**Plasmodium falciparum DDX31, ATP-dependent DNA helicase DDX31**

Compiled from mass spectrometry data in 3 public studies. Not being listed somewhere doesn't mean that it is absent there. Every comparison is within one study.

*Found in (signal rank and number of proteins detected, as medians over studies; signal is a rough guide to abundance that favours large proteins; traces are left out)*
  gametocytes — #1100 of 4300 (1 study)
  asexual blood stage (Plasmodium falciparum with Homo sapiens) — #2100 of 5900 (1 study)
  cultured cells — #1800 of 3800 (2 studies, 920 to 2700)

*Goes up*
  Plasmodium falciparum parasites in cultured human red blood cells, whole cell lysate | GID2 knockout vs wild type | 2× (n=5)